# menC – o-succinylbenzoate synthase, Staphylococcus aureus [A0A0H2XI82]

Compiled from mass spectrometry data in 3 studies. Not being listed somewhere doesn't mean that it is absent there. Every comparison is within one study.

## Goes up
- Staphylococcus aureus USA300 Lac (JE2) cells; 6 µM L15 (5 h) vs DMSO: 1.5-fold (n=4)
- Staphylococcus aureus JE2 (MRSA) cultures grown on agar; growth on bovine serum vs growth on BHI: 5.7-fold (n=5)

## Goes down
- ciprofloxacin-resistant Staphylococcus aureus (strain NCTC 8325 background) vs ciprofloxacin-sensitive Staphylococcus aureus (strain NCTC 8325 background); ciprofloxacin-resistant vs ciprofloxacin-sensitive strain, both in TSB medium: 1.9-fold (n=3)
- Staphylococcus aureus JE2 (MRSA) cultures grown on agar; growth in milk vs growth on bovine serum: 3.1-fold (n=5)